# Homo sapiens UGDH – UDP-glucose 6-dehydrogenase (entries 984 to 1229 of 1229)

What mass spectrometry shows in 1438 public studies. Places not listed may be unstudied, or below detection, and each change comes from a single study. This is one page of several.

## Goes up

- actinomycin D + nutlin-3a vs untreated — human A549 lung carcinoma cells (lysate) — 1.6× (n=3)
- doxycycline-induced EWSR1-FLI1 knockdown vs untreated — human A673 Ewing sarcoma cells with doxycycline-inducible EWSR1-FLI1 shRNA — 2.4× (n=3)
- osteogenic induction for 14 days vs growth medium (day 0), mock control cells — human ASC/TERT1 adipose-derived mesenchymal stem cells carrying an empty vector — 1.5× (n=3)
- EBV infection (2 days) vs uninfected — primary B cells isolated from human peripheral blood and cultured — 1.3× (n=3)
- EBV infection (4 days) vs uninfected — primary B cells isolated from human peripheral blood and cultured — 1.6× (n=3)
- EBV infection (7 days) vs uninfected — primary B cells isolated from human peripheral blood and cultured — 1.7× (n=3)
- EBV infection (14 days) vs uninfected — primary B cells isolated from human peripheral blood and cultured — 2× (n=3)
- EBV infection (28 days) vs uninfected — primary B cells isolated from human peripheral blood and cultured — 2.2× (n=3)
- c9+FTLD-TDP vs healthy control — brain tissue from human donors — 2.2× (n=10)
- prototypic OROV BeAn infection vs mock — brain organoids derived from human induced pluripotent stem cells — 1.8× (n=3)
- triple-negative breast tumor vs matched adjacent non-tumor tissue — surgically resected breast tissue from patients with triple-negative breast cancer — 3.4× (n=9)
- 20 µM E2 vs untreated — human BT474 breast cancer cells — 1.9× (n=4)
- BT-549 triple-negative breast cancer cells vs non-tumorigenic MCF-10A cells — human BT-549 breast cancer cells vs human MCF-10A breast epithelial cells — 12× (n=9)
- RS-35d (20 µM, 24 h) vs DMSO vehicle — human BxPC-3 pancreatic ductal adenocarcinoma cells — 1.5× (n=3)
- SARS-CoV-2 infection (24 h) vs mock — human Calu-3 cells — 1.4× (n=3)
- day 25 vs day 0 of differentiation — human cerebral organoids derived from stem cells — 1.4× (n=4)
- PCM554 vs control — human colon cancer epithelial cells in culture — 2× (n=3)
- differentiated cells vs stem cells — differentiated epithelial cells of human colon organoids grown in vitro vs stem cells of human colon organoids grown in vitro — 1.6× (n=3)
- covalent PIN1 inhibitor CL41 vs DMSO — cultured human cells — 1.6× (n=2)
- covalent PIN1 inhibitor CL71 vs DMSO — cultured human cells — 1.6× (n=2)
- covalent PIN1 inhibitor CL74 vs DMSO — cultured human cells — 1.7× (n=2)
- embryoid bodies vs iPSCs — embryoid bodies differentiated from human hi12 iPSCs vs human hi12 induced pluripotent stem cells — 1.7× (n=3)
- orthochromatic stage vs polychromatophilic stage — FACS-sorted erythroid cells from in vitro differentiation of human CD34+ hematopoietic stem and progenitor cells — 2.1× (n=4)
- doxycycline-induced EWSR1-FLI1 knockdown vs untreated — human EW-7 Ewing sarcoma cells with doxycycline-inducible EWSR1-FLI1 shRNA — 1.8× (n=3)
- ADAM12S overexpression vs ZsGreen control — human H1688 small cell lung cancer cells stably expressing ZsGreen — 1.8× (n=3)
- auranofin vs untreated control — human HCT116 colorectal carcinoma cells — 2.2× (n=3)
- E326K GCase overexpression vs empty vector — human Flp-In T-REx HEK293 cells inducibly expressing V5-FLAG-tagged GCase or empty vector — 1.4× (n=2)
- MVO26630 (AEP inhibitor, 24 h) vs untreated — human HEK293 cells — 1.5× (n=3)
- SDHA knockout vs control — human HEK293 cells — 1.6× (n=3)
- MG132 vs DMSO in cysteine-free medium — human HEK293T cells — 1.6× (n=4)
- 5 µM tebufenpyrad (24 h) vs DMSO solvent control — culture medium of differentiated human HepaRG cells — 3.3× (n=3)
- 10 µM tebufenpyrad (24 h) vs DMSO solvent control — culture medium of differentiated human HepaRG cells — 3.5× (n=3)
- day 12 of hepatogenic differentiation vs day 0 undifferentiated — human induced pluripotent stem cells undergoing hepatogenic differentiation — 2.6× (n=4)
- day 12 of HC3X differentiation vs day 0 undifferentiated — human induced pluripotent stem cells undergoing hepatogenic differentiation — 4.8× (n=4)
- day 20 of HC3X differentiation vs day 0 undifferentiated — human induced pluripotent stem cells undergoing hepatogenic differentiation — 4.8× (n=4)
- elesclomol with CuCl2 vs vehicle (DMSO) — human HT-1080 fibrosarcoma cells — 1.3× (n=3)
- Zika virus infection vs mock, in empty-vector control cells — human Huh7.5 hepatoma cells transduced with lentivirus — 2.1× (n=4)
- dengue virus 2 infection vs mock, in empty-vector control cells — human Huh7.5 hepatoma cells transduced with lentivirus — 2× (n=5)
- Inflachromene (5 days) vs untreated — proliferative early-passage human IMR90 lung fibroblasts — 1.6× (n=3)
- serum starvation (0.01% FBS, 1 day) vs complete medium — proliferative early-passage human IMR90 lung fibroblasts — 1.7× (n=3)
- induced hepatocytes vs iPSCs, both control — induced hepatocytes differentiated from human iPSCs in culture vs human induced pluripotent stem cells — 3.9× (n=5)
- lesional psoriasis skin vs healthy control skin — laser-microdissected inner epidermis (excluding stratum corneum) of human skin biopsies — 1.5× (n=8)
- day 4 of differentiation vs day 0 iPSCs — human Ff-I01 iPSCs differentiated into hepatocyte-like cells in 2D culture — 1.4× (n=2)
- day 13 of differentiation vs day 0 iPSCs — human Ff-I01 iPSCs differentiated into hepatocyte-like cells in 2D culture — 1.5× (n=3)
- day 21 of differentiation vs day 0 iPSCs — human Ff-I01 iPSCs differentiated into hepatocyte-like cells in 2D culture — 3.2× (n=3)
- basal-out suspension culture vs Matrigel culture, both in differentiation medium for 6 days — human jejunal enteroids derived from adult stem cells — 2.1× (n=4)
- apical-out suspension culture vs Matrigel culture, both in differentiation medium for 6 days — human jejunal enteroids derived from adult stem cells — 2.8× (n=4)
- pitavastatin (24 h) vs DMSO, in BRAF-inhibitor resistant cells — human K029A melanoma cells — 1.3× (n=3)
- PMA vs untreated, in SNORD127-inactivated cells — human K562 cells with SNORD127 gene inactivated — 2.1× (n=3)
- PMA vs untreated, in SNORD98-inactivated cells — human K562 cells with SNORD98 gene inactivated — 1.7× (n=4)
- PMA vs untreated, in SNORD91A-inactivated cells — human K562 cells with SNORD91A gene inactivated — 1.9× (n=4)
- imatinib-resistant ImR vs parental K562, both drug-free — human K562 chronic myeloid leukemia cells and their imatinib-resistant derivative ImR — 1.8× (n=4)
- day 34 vs day 22 of differentiation — kidney organoids differentiated from human induced pluripotent stem cells — 4.1× (n=3)
- hepatocellular carcinoma vs intrahepatic cholangiocarcinoma on normal liver — fresh-frozen tumour tissue from patients with liver or bile duct cancers — 4.8× (n=6)
- bicalutamide-resistant vs parental — human LNCaP prostate cancer cells grown in 2D culture — 2× (n=3)
- apalutamide-resistant vs parental — human LNCaP prostate cancer cells grown as 3D organoids in matrix — 1.6× (n=4)
- LNCaP prostate cancer cells vs benign RWPE-1 cells, both in MEM — human LNCaP prostate cancer cells vs human RWPE-1 benign prostate epithelial cells — 2.4× (n=3)
- 10 nM R1881 vs ethanol vehicle — human LNCaP cells grown in charcoal-stripped serum medium — 1.6× (n=3)
- lung tumor vs normal tumor-adjacent tissue — lung tissue of non-small cell lung cancer patients — 1.8× (n=25)
- M1 macrophages vs monocytes — monocyte-derived myeloid cells from healthy human blood donors vs monocytes from healthy human blood donors — 5.4× (n=3)
- M2 macrophages vs monocytes — monocyte-derived myeloid cells from healthy human blood donors vs monocytes from healthy human blood donors — 3.5× (n=3)
- TGF-β1 (10 days) vs untreated — human MCF10A cells — 3.2× (n=2)
- FGF2 (24 h) vs control — human MCF-7 breast cancer cells — 1.8× (n=3)
- FGF4 (24 h) vs control — human MCF-7 breast cancer cells — 2.3× (n=3)
- long-term estrogen-deprived (LTED) vs parental, both serum-starved and unstimulated — human MCF7 breast cancer cells — 6.8× (n=3)
- tamoxifen-resistant (TAMR) vs parental, both serum-starved and unstimulated — human MCF7 breast cancer cells — 2.2× (n=3)
- long-term estrogen-deprived (LTED) cells in their own estrogen-free medium vs parental cells in normal medium — human MCF7 breast cancer cells — 3.1× (n=3)
- tamoxifen-resistant (TAMR) cells with 4-hydroxytamoxifen vs parental cells in normal medium — human MCF7 breast cancer cells — 2.5× (n=3)
- long-term estrogen deprivation vs parental regular medium — human MCF7 breast cancer cells — 3.9× (n=3)
- TR-57 (150 nM, 48 h) vs DMSO vehicle — human MDA-MB-231 triple-negative breast cancer cells — 2.2× (n=11)
- MDA-MB-231 triple-negative breast cancer cells vs non-tumorigenic MCF-10A cells — human MDA-MB-231 breast cancer cells vs human MCF-10A breast epithelial cells — 1.5× (n=9)
- radioresistant vs parental (radiosensitive) — human MDA-MB-231 triple-negative breast cancer cells — 1.8× (n=3)
- doxycycline-induced EWSR1-FLI1 knockdown vs untreated — human MHH-ES-1 Ewing sarcoma cells with doxycycline-inducible EWSR1-FLI1 shRNA — 1.8× (n=3)
- M1 polarization (LPS + IFN-gamma) vs M2 polarization (IL-4 + IL-13) — in vitro polarized macrophages derived from blood monocytes of healthy donors — 2.7× (n=3)
- CAF-induced MDSC vs immature dendritic cells — monocyte-derived myeloid cells from healthy human blood donors — 3.3× (n=3)
- day 21 neural stem cells vs day 0 iPSCs — 3D neural stem cell spheroids derived from human SBAD2 iPSCs by neural induction vs human SBAD2 induced pluripotent stem cells — 1.9× (n=5)
- EZH2 inhibitor vs DMSO — human OCI-Ly18 diffuse large B cell lymphoma cells — 1.5× (n=4)
- DOT1L inhibitor plus EZH2 inhibitor vs DMSO — human OCI-Ly18 diffuse large B cell lymphoma cells — 1.6× (n=4)
- RMC-7977 (168 h) vs DMSO — human PANC-1 pancreatic cancer cells — 2.1× (n=3)
- acinar cell carcinoma vs normal — formalin-fixed paraffin-embedded pancreas tissue from people — 3.1× (n=9)
- pancreatoblastoma vs normal — formalin-fixed paraffin-embedded pancreas tissue from people — 2.2× (n=9)
- day 59 duct-like organoids vs day 13 pancreatic progenitors — pancreatic cells differentiated in vitro from human embryonic stem cell line HUES8 — 1.8× (n=3)
- 5 uM brequinar (24 h) vs DMSO — human PaTu-8902 pancreatic cancer cells — 1.4× (n=3)
- 5 uM brequinar (7 days) vs DMSO — human PaTu-8902 pancreatic cancer cells — 3× (n=3)
- PC3 prostate cancer cells vs benign RWPE-1 cells, both in MEM — human PC3 prostate cancer cells vs human RWPE-1 benign prostate epithelial cells — 2× (n=3)
- castration-resistant VCaP-CR vs hormone-naive VCaP tumours — orthotopic tumours from human VCaP prostate cancer cells grown in the prostate of male nude mice — 1.9× (n=3)
- 12 h after enzymatic dissociation vs undissociated monolayer — human induced pluripotent stem cell-derived retinal pigment epithelium monolayers — 1.3× (n=3)
- 48 h after enzymatic dissociation vs undissociated monolayer — human induced pluripotent stem cell-derived retinal pigment epithelium monolayers — 1.4× (n=3)
- 10 µM TBBPA vs DMSO (8 days) — in vitro differentiated human SGBS adipocytes — 1.7× (n=4)
- CDS2 knockout vs control sgRNA — human SK-MEL-2 melanoma cells — 1.5× (n=4)
- 4 days vs 0 min of differentiation — human pluripotent stem cells differentiating into cerebral organoids — 1.6× (n=4)
- 8 days vs 0 min of differentiation — human pluripotent stem cells differentiating into cerebral organoids — 1.7× (n=4)
- Pladienolide B (1.5 nM, 48 h) vs untreated — human SW620 colorectal adenocarcinoma cells — 1.4× (n=3)
- DON vs untreated — human U937 promonocytic cells — 1.4× (n=3)
- DON plus prostratin vs untreated — human U937 promonocytic cells — 1.4× (n=3)
- GRASP55 knockout vs wild type — secreted proteins in culture medium of human WI-26 fibroblasts — 2.4× (n=4)

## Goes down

- adrenocortical tumour vs normal adrenal tissue — adrenal gland tissue from children — 1.9× (n=32)
- Crohn's disease affected area vs control — ascending colon biopsies from pediatric patients — 2.2× (n=32)
- ulcerative colitis affected area vs control — ascending colon biopsies from pediatric patients — 3.3× (n=30)
- Crohn's disease affected area vs non-affected area — ascending colon biopsies from pediatric patients — 1.8× (n=32)
- ulcerative colitis affected area vs non-affected area — ascending colon biopsies from pediatric patients — 3.3× (n=9)
- HIV-1 and SARS-CoV-2 co-infection vs mock — primary human brain astrocytes cultured from healthy cortical tissue — 1.4× (n=3)
- 24 h after induction vs uninduced, both DMSO vehicle — chromatin fraction of human BLaER1 cells — 1.5× (n=3)
- COVID-19 patients vs healthy controls — high-abundance-protein-depleted serum from adult humans — 1.6× (n=7)
- adipogenic differentiation (14 days) vs undifferentiated — human bone marrow-derived mesenchymal stromal cells expanded in culture — 2.6× (n=5)
- hESC-macrophage engraftment vs no macrophages, day 14 — engineered cardiac microtissues from human embryonic stem cell-derived cardiomyocytes and fibroblasts — 1.8× (n=9)
- colon tumour vs non-tumour mucosa — extracellular vesicles isolated from the interstitium of human colon tissue — 1.5× (n=10)
- primary colorectal cancer tumour vs normal colon tissue — formalin-fixed paraffin-embedded tissue from colorectal cancer patients — 2.2× (n=16)
- primary colorectal carcinoma vs normal adjacent mucosa — colon tissue of patients with metastatic colorectal cancer — 3.5× (n=4)
- colorectal cancer tumor vs adjacent normal tissue — colon tissue from colorectal cancer patients — 2.2× (n=45)
- inflamed Crohn's disease vs non-IBD control — colon mucosa from surgical resections of humans — 2.7× (n=8)
- colorectal cancer vs adenoma — colorectal carcinoma tissue vs colorectal adenoma tissue — 1.7× (n=30)
- cortical organoids (IDMA medium) vs undifferentiated iPSCs — 10-week cortical organoids differentiated from human induced pluripotent stem cells vs human induced pluripotent stem cells (UCLiOO017-A-1 line) — 6.9× (n=3)
- cortical organoids (BrainPhys medium) vs undifferentiated iPSCs — 10-week cortical organoids differentiated from human induced pluripotent stem cells vs human induced pluripotent stem cells (UCLiOO017-A-1 line) — 12× (n=3)
- 14 days of differentiation (PBS) vs undifferentiated — human neural stem cells differentiated in culture for 14 days vs human neural stem cells in culture — 1.7× (n=3)
- 30 days of differentiation vs undifferentiated stem cells — human neocortex-derived neuroepithelial stem cell cultures — 2.6× (n=3)
- 60 days of differentiation vs undifferentiated stem cells — human neocortex-derived neuroepithelial stem cell cultures — 3× (n=3)
- 90 days of differentiation vs undifferentiated stem cells — human neocortex-derived neuroepithelial stem cell cultures — 3.9× (n=3)
- 120 days of differentiation vs undifferentiated stem cells — human neocortex-derived neuroepithelial stem cell cultures — 3.4× (n=2)
- rosiglitazone vs solvent control — adipocytes differentiated in culture from stromal vascular fraction cells of human subcutaneous adipose tissue — 1.5× (n=7)
- active eosinophilic esophagitis vs controls without active disease — esophageal biopsies from people — 2.1× (n=15)
- STIL vs FOXJ1-negative epithelium — laser-microdissected epithelial cells from human fallopian tube lesions and high-grade serous carcinoma — 1.7× (n=8)
- 5 µM FRB44 vs untreated — patient-derived GNS166 glioma stem cells cultured as adherent neural stem cell cultures — 1.6× (n=4)
- 5 µM FRB56 vs untreated — patient-derived GNS166 glioma stem cells cultured as adherent neural stem cell cultures — 1.5× (n=4)
- cPDS vs untreated — human HEK293T cells — 1.7× (n=5)
- high-dose deoxynivalenol vs DMSO vehicle — differentiated human HepaRG hepatocyte-like cells — 1.7× (n=4)
- HCMV infection (72 h) vs mock, in wild-type cells — human HFF-1 foreskin fibroblasts — 1.6× (n=4)
- HCMV infection (72 h) vs mock, in ZAP knockout cells — human HFF-1 foreskin fibroblasts — 1.6× (n=4)
- MG132 (from 2 h after infection) vs no MG132, in vaccinia virus infection at 12 h — human HFFF-TERT fibroblasts — 1.3× (n=3)
- narciclasine (24 h) vs DMSO — human HMC3 microglial cells — 1.7× (n=3)
- Torin2 (24 h) vs DMSO — human HMC3 microglial cells — 1.6× (n=3)
- ionizing radiation-induced senescence vs proliferating cells — human hTERT RPE-1 retinal pigment epithelial cells — 1.6× (n=4)
- PHLDA1 silencing vs control shRNA — human IMR-32 neuroblastoma cells stably transduced with shRNA lentivirus — 1.8× (n=5)
- Ngn2-induced neurons (18 days) vs hiPSCs — human hiPSC-derived Ngn2-induced neurons vs human hiPSCs — 2.5× (n=2)
- day 10 vs day 0 of neuronal differentiation — H9 human embryonic stem cells differentiating into induced neurons by NGN2 induction — 1.5× (n=2)
- day 12 vs day 0 of neuronal differentiation — H9 human embryonic stem cells differentiating into induced neurons by NGN2 induction — 1.7× (n=2)
- 9 days of differentiation vs undifferentiated iPSCs — human iPSC-derived NGN2-induced glial-free excitatory neurons (igNeurons) differentiated from iPSCs — 3.2× (n=3)
- day 40 neurons vs undifferentiated iPSCs — human iPSC-derived NGN2-induced glial-free excitatory neurons (igNeurons) differentiated from iPSCs — 17× (n=3)
- day 7 of neuronal induction vs undifferentiated iPSCs — human iPSC-derived cells carrying doxycycline-inducible NGN2, cultured feeder-free — 2.5× (n=3)
- day 14 of neuronal induction vs undifferentiated iPSCs — human iPSC-derived cells carrying doxycycline-inducible NGN2, cultured feeder-free — 1.9× (n=3)
- iPSC 201B7 vs parental dermal fibroblasts — human induced pluripotent stem cells 201B7 vs human dermal fibroblasts HDF1388 in culture — 4× (n=3)
- day 60 vs day 5 of maturation, wild type — human iPSC-derived cardiomyocytes — 8.4× (n=3)
- day 60 vs day 5 of maturation, cTnC D65A mutant — human iPSC-derived cardiomyocytes — 3.4× (n=3)
- 1000 nM PTN vs untreated — human iPSC-derived microglia-like cells — 1.7× (n=4)
- day 7 of neuronal differentiation vs undifferentiated iPSCs — human KOLF2.1J iPSCs differentiated into neurons in culture — 2.4× (n=5)
- day 10 of neuronal differentiation vs undifferentiated iPSCs — human KOLF2.1J iPSCs differentiated into neurons in culture — 2.7× (n=5)
- day 14 of neuronal differentiation vs undifferentiated iPSCs — human KOLF2.1J iPSCs differentiated into neurons in culture — 2.7× (n=5)
- day 21 of neuronal differentiation vs undifferentiated iPSCs — human KOLF2.1J iPSCs differentiated into neurons in culture — 2.6× (n=5)
- day 28 of neuronal differentiation vs undifferentiated iPSCs — human KOLF2.1J iPSCs differentiated into neurons in culture — 2.8× (n=5)
- day 5 vs day 0 of doxycycline-induced NGN3 differentiation — human NGN3-inducible iPSC-derived neurons (NGN3m line) differentiated in culture — 2× (n=3)
- day 5 vs day 3 of doxycycline-induced NGN3 differentiation — human NGN3-inducible iPSC-derived neurons (NGN3m line) differentiated in culture — 1.8× (n=3)
- chromophobe renal cell carcinoma tumour vs adjacent healthy kidney tissue — adjacent non-tumour kidney tissue from patients with chromophobe renal cell carcinoma — 6.5× (n=10)
- polyomavirus BK nephropathy vs stable graft function control — formalin-fixed paraffin-embedded kidney transplant biopsies from patients — 2.2× (n=5, technical repeats)
- differentiation day 4 (96 h) vs proliferating myoblasts (day -1) — immortalized human KM155C25 skeletal muscle satellite cells — 1.4× (n=3)
- severe alcohol-related hepatitis vs healthy liver — RIPA-soluble protein fraction of human liver tissue — 2.6× (n=11)
- alcohol-related cirrhosis vs healthy liver — RIPA-soluble protein fraction of human liver tissue — 1.8× (n=11)
- severe alcohol-related hepatitis vs healthy liver — RIPA-insoluble protein fraction of human liver tissue — 2.1× (n=11)
- day 15 of differentiation vs day 0, wild type — human LUHMES cells differentiated towards neurons in culture — 1.6× (n=3)
- co-culture with neural progenitor cells vs spheroids alone — human MCF-7 breast cancer cells FACS-sorted from 3D spheroids — 1.4× (n=4)
- day 10 vs day 1 of differentiation, without IGF1 — primary human myotubes differentiated in culture from skeletal muscle myoblasts in serum-free medium — 1.8× (n=4)
- day 10 vs day 1 of differentiation, with IGF1 — primary human myotubes differentiated in culture from skeletal muscle myoblasts in serum-free medium — 1.7× (n=4)
- palbociclib 6 days vs 2 days — human RPE1 cells arrested in G1 with palbociclib — 1.4× (n=3)
- FLCN knockout vs FLCN wild-type — human RPTEC/TERT1 renal proximal tubular epithelial cells — 1.6× (n=3)
- rosiglitazone vs DMSO (8 days) — in vitro differentiated human SGBS adipocytes — 1.5× (n=3)
- differentiated vs undifferentiated, wild type — human SH-SY5Y neuroblastoma cells — 2× (n=3)
- retinoic acid in 10% FBS for 6 days vs undifferentiated — human SH-SY5Y neuroblastoma cells — 1.6× (n=3)
- leiomyosarcoma vs undifferentiated pleomorphic sarcoma — formalin-fixed paraffin-embedded soft tissue sarcoma tumours from patients — 3.5× (n=10)
- synovial sarcoma vs undifferentiated pleomorphic sarcoma — formalin-fixed paraffin-embedded soft tissue sarcoma tumours from patients — 3.1× (n=8)
- periprosthetic joint infection vs non-infectious arthroplasty failure — sonicate fluid from arthroplasty components removed at revision surgery from people — 4.3× (n=24)
- MZ1-resistant vs parental — human SUM159 breast cancer cells — 2.5× (n=4)
- TBXT-inhibiting DARPin D4 vs control DARPin E3_5, both with non-targeting sgRNA — human UM-Chor1 chordoma cells expressing Cas9 — 2× (n=3)
- TBXT-inhibiting DARPin D4 vs control DARPin E3_5, both with IGFBP3 knockout — human UM-Chor1 chordoma cells expressing Cas9 — 1.8× (n=3)
- stage T2-T3 grade 3 vs stage Ta grade 1 tumours — urothelial bladder cancer tissue from patients — 1.7× (n=6)

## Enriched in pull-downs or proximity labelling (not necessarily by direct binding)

- HA-ATL3 pull-down vs HA tag alone, mock-infected — anti-HA pull-downs from human A549 cells constitutively expressing HA-tagged proteins — 2.9× (n=4)
- HA-calnexin pull-down vs HA tag alone, mock-infected — anti-HA pull-downs from human A549 cells constitutively expressing HA-tagged proteins — 3.5× (n=4)
- HA-ATL3 pull-down vs HA tag alone, dengue virus 2 infected — anti-HA pull-downs from human A549 cells constitutively expressing HA-tagged proteins — 3× (n=4)
- HA-SARS-CoV ORF3b pull-down vs control pull-down — anti-HA pull-downs from human A549 cells expressing HA-tagged viral proteins — 2.3× (n=4)
- extracellular vesicles vs conditioned medium — extracellular vesicles from primary human adipose-derived stem/stromal cells cultured in serum-free medium vs conditioned medium of primary human adipose-derived stem/stromal cells cultured in serum-free medium — quantified only in ASC vesicles (n=3)
- CLN3-HA pull-down under starvation vs control pull-down — anti-HA immunoprecipitates from human ARPE19 cells with doxycycline-inducible CLN3-HA — 2.6× (n=3)
- extracellular vesicles vs conditioned medium — extracellular vesicles from primary human dermal fibroblasts cultured in serum-free medium vs conditioned medium of primary human dermal fibroblasts cultured in serum-free medium — quantified only in DF vesicles (n=3)
- anti-RBPMS pull-down vs IgG control — immunoprecipitates from human embryonic stem cells — quantified only in RBPMS IP (n=3)
- RAB5C-SAMM50 split-TurboID vs SAMM50 C-terminal half alone, both with Twinkle K319E expression — streptavidin pull-downs of biotinylated proteins from human HEK293 cells expressing split-TurboID constructs — quantified only in RAB5C-SAMM50 split (n=4)
- EV RNA-tagged pull-down vs control, 3 h co-incubation — RNA-binding protein pull-downs from human Jurkat T cells co-incubated with EVs from RBE cells — 5.4× (n=3)
- IFNAR1-TurboID vs Lyn11-GFP-TurboID, both with IFN-α2 for 60 min — streptavidin pull-downs of biotinylated proteins from human MRC-5/hTERT lung fibroblasts expressing TurboID fusions — 2.5× (n=3)
- biotin-labelled surface pull-down vs no-biotin control — surface-biotinylated proteins from human NCH82 glioblastoma cells — quantified only in NCH82 biotin (n=3)
- BirA*-KRasG12V pull-down vs BirA* alone, cells on plastic dishes — streptavidin pull-downs from a human pancreatic cell line (KP4, Suit-2 or h6c7) expressing BirA* constructs — 3.9× (n=3)
- HA-Ub-PA probe pull-down vs no-probe control — anti-HA pull-downs from human SH-SY5Y neuroblastoma cell lysates — 2.8× (n=2)
- probe 2 vs Navtemadlin alone without probe — streptavidin-enriched proteins from human SJSA-1 cells photo-crosslinked with clickable probes — quantified only in Probe 2 (n=4)
- biotin-labelled surface pull-down vs no-biotin control — surface-biotinylated proteins from human U-87 MG glioblastoma cells — quantified only in U87 biotin (n=3)

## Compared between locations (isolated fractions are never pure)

- embryonal carcinoma cells vs foreskin fibroblasts — Homo sapiens — 5.2× lower (n=3)
- late vs early endosomes, infected without amphotericin B — Homo sapiens A549 cells — 2.1× higher (n=3)
- primary adipocytes vs stromal vascular fraction — Homo sapiens — 2.3× lower (n=7)
- immune-enriched vs tumor-enriched cellular neighborhood — archival FFPE triple-negative breast cancer tissue, laser-microdissected cellular neighborhoods — 1.8× lower (n=4)
- P1 vs P2 subpopulation — small extracellular vesicles from human cardiac progenitor cell cultures, SEC-separated — 1.6× lower (n=4)
- nucleus vs cytosol, resting cells — Homo sapiens CD4+ T cells — 2.2× lower (n=3)
- membrane/organelle fraction vs cytosol, resting cells — Homo sapiens CD4+ T cells — 1.4× lower (n=3)
- cortical plate vs ventricular zone — microdissected layers of human developing neocortex — 6.9× lower (n=4, technical repeats)
- nucleus vs cytoplasm in mock-infected cells — Homo sapiens cultured cells — 4.9× lower (n=4)
- cultured fibroblasts vs cultured keratinocytes — Homo sapiens — 5.1× higher (n=5)
- supermeres vs extracellular vesicle pellet, 3D culture — conditioned medium of human DiFi colorectal cancer cells — 3.2× lower (n=3)
- heavy EVs vs small EVs — conditioned medium of human DiFi colorectal cancer cells grown in a 3D hollow-fiber bioreactor — quantified only in Small EVs (n=4)
- non-vesicular fraction vs small EVs — conditioned medium of human DiFi colorectal cancer cells grown in a 3D hollow-fiber bioreactor — quantified only in Small EVs (n=4)
- embryonic stem cells vs foreskin fibroblasts — Homo sapiens — 4× lower (n=3)
- FOXJ1-positive vs FOXJ1-negative epithelium — laser-microdissected epithelial cells from human fallopian tube lesions and high-grade serous carcinoma — 1.8× higher (n=25)
- fibroblasts vs embryonic stem cells — Homo sapiens — 3.9× higher (n=3)
- fibroblastic focus vs adjacent alveoli — Homo sapiens — 2.8× higher (n=6)
- fibroblasts vs iPSCs — Homo sapiens — 2.9× higher (n=3)
- foreskin fibroblasts vs H9 embryonic stem cells — Homo sapiens — 1.5× higher (n=3)
- foreskin fibroblasts vs HS980 embryonic stem cells — Homo sapiens — 1.8× higher (n=3)
- nuclear vs cytoplasmic fraction, mock-infected — Homo sapiens foreskin fibroblasts — 15× lower (n=3)
- microsomes vs cell lysate — human HEK293T cells expressing cleavable epitope-tagged REEP5 — 1.5× lower (n=3)
- microsomes vs cell lysate — human HEK293T cells expressing cleavable epitope-tagged SEC61b — 1.6× lower (n=3)
- hepatic stellate cells vs hepatocytes — Homo sapiens — 3.3× lower (n=3)
- HepG2 cells vs PH5CH hepatocytes — Homo sapiens — 10× higher (n=3)
- HT-29 cells vs iPSCs — Homo sapiens — 3× higher (n=3)
- Huh-7 Lunet hepatoma cells vs HEK293 cells — Homo sapiens — 19× higher (n=4)
- hiPS cells vs HEK293 cells, both carrying inducible KRAB-dCas9 — Homo sapiens — 2.4× higher (n=3)
- neurites vs somata, wild-type ZNF804A — Homo sapiens iPSC-derived cortical neurons — 2.1× higher (n=5)
- KURAMOCHI vs NIHOVCAR3 cells — Homo sapiens — 2.3× lower (n=6)
- KURAMOCHI vs CAOV3 cells — Homo sapiens — 1.9× lower (n=6)
- CD44-negative GLAST-negative oligodendrocyte-like cells vs CD44-positive GLAST-positive astrocyte-like cells — sorted cells of the IDH1-mutant astrocytoma-derived line LGG275 after growth factor withdrawal — 3× higher (n=3)
- liver sinusoidal endothelial cells vs hepatocytes — Homo sapiens — 3.4× lower (n=3)
- low-density vs normal-density neutrophils, both from G-CSF-treated donors — Homo sapiens — 3.1× higher (n=6)
- MCF-7 vs HEK293 cells — Homo sapiens — 81× higher (n=3)
- MoVes vs small EVs — extracellular vesicles from human MDA-MB-231 breast cancer cells — 2× lower (n=3)
- nucleus vs whole cell input — human neural stem cells — 4.4× lower (n=4)
- nucleus vs cytosol — human neural stem cells — 5.4× lower (n=4)
- hSYN1::dTomato+ neurons vs SOX2::EGFP+ progenitors at day 40 — Homo sapiens — 1.9× lower (n=3)
- hSYN1::dTomato+ neurons vs SOX2::EGFP+ progenitors at day 60 — Homo sapiens — 2.4× lower (n=3)
- hSYN1::dTomato+ neurons vs SOX2::EGFP+ progenitors at day 90 — Homo sapiens — 1.7× lower (n=3)
- hSYN1::dTomato+ neurons vs SOX2::EGFP+ progenitors at day 120 — Homo sapiens — 1.5× lower (n=3)
- ductal organoids vs exocrine tissue — Homo sapiens — 4.5× higher (n=2)
- islets vs exocrine tissue, non-pregnant — Homo sapiens — 2.1× lower (n=6)
- SCC-25 cells vs HSC-6 cells — Homo sapiens — 3× higher (n=3)
- small extracellular vesicles vs cell lysate — human SW620 colorectal cancer cells — 1.6× lower (n=3)
- fibroblast-like synoviocytes vs mesenchymal stromal cells — Homo sapiens — 1.9× higher (n=5)
- whole adipose tissue vs stromal vascular fraction — Homo sapiens — 1.5× lower (n=7)

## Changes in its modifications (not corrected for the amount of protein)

- K329 acetylation (O60701): HDAC3 knockout with catalytically inactive HDAC3 vs wild type — human HAP1 cells — 1.4× lower (n=3)
- K490 acetylation (O60701): MS-275 (3 µM, 24 h) vs untreated — human HAP1 cells — 1.7× higher (n=3)
- S386 phosphorylation (O60701): vvDD-IL2 vaccinia virus infection vs mock — human PANC-1 pancreatic carcinoma cells — 1.4× higher (n=4)
- S47 phosphorylation (O60701): 10% serum (10 min) vs untreated — human ML-1 cells — 1.7× lower (n=4)
- S476 phosphorylation (O60701): okadaic acid vs untreated — human retinal pigment epithelial cells — 1.6× higher (n=3)
- T91 phosphorylation (O60701): vvDD-IL2 vaccinia virus infection vs mock — human PANC-1 pancreatic carcinoma cells — 1.5× lower (n=4)
- T91 phosphorylation (O60701): DYRK1A(WT)-SFB overexpression vs parental — human RPE-1 retinal pigment epithelial cells — 1.9× lower (n=4)
- T91 phosphorylation (O60701): additional 10% serum (10 min) vs untreated — human SU-DHL-4 cells — 74× lower (n=4)
- Y352 phosphorylation (O60701): 10% serum (10 min) vs untreated — human HepG2 cells — 13× higher (n=4)